S-adenosylmethionine:tRNA ribosyltransferase-isomerase (queA), Pseudomonas putida

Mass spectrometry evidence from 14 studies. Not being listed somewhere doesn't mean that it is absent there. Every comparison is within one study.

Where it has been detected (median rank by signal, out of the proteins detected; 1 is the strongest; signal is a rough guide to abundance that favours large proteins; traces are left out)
• cultured cells	no. 910 of 2000 (14 studies, middle half 890 to 1000)

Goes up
• isoprenol vs no isoprenol, in Pseudomonas putida KT2440 strain HGL0496 cultured in M9 glucose medium: 1.9x (n=3)

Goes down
• CRISPRi PP_0368+PP_0528+PP_0812 vs control strain, in Pseudomonas putida KT2440 CRISPRi strains engineered for isoprenol production: 1.7x (n=3)
• CRISPRi PP_0812+PP_0813+PP_0814 vs control strain, in Pseudomonas putida KT2440 CRISPRi strains engineered for isoprenol production: 2.1x (n=3)
• CRISPRi PP_0812+PP_0813 vs control strain, in Pseudomonas putida KT2440 CRISPRi strains engineered for isoprenol production: 2x (n=3)
• CRISPRi PP_0813+PP_0814+PP_0815 vs control strain, in Pseudomonas putida KT2440 CRISPRi strains engineered for isoprenol production: 1.6x (n=3)
• CRISPRi PP_0814+PP_0815+PP_1506 vs control strain, in Pseudomonas putida KT2440 CRISPRi strains engineered for isoprenol production: 2.1x (n=3)
• 30 mM NaF vs no NaF in PP_3125 deletion, in Pseudomonas putida KT2440 cells in early exponential growth: 1.6x (n=3)